# At4g12700 (AT4G12700.1), Arabidopsis thaliana [Q9SU16]

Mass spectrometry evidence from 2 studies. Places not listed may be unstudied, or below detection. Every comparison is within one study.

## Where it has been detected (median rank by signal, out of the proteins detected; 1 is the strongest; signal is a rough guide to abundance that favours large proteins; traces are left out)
- seed: no. 2700 of 7800 (1 study)

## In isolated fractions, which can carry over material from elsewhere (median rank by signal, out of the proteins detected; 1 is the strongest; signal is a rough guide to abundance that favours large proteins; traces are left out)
- seed, monosomes: no. 1300 of 6300 (1 study)
- seed, polysomes: no. 1600 of 6400 (1 study)

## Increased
- Cvi-0 vs Col-0, imbibed seeds, monosomal fraction, in seeds of Arabidopsis thaliana accession Cvi-0 vs seeds of Arabidopsis thaliana accession Col-0: 8.8x (n=3)
- Cvi-0 vs Col-0, imbibed seeds, polysomal fraction, in seeds of Arabidopsis thaliana accession Cvi-0 vs seeds of Arabidopsis thaliana accession Col-0: 4.1x (n=3)

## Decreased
- imbibed (48 h) vs after-ripened seeds, monosomal fraction, in seeds of Arabidopsis thaliana accession Col-0: 22x (n=3)
- imbibed (48 h) vs after-ripened seeds, monosomal fraction, in seeds of Arabidopsis thaliana accession Cvi-0: 7.9x (n=3)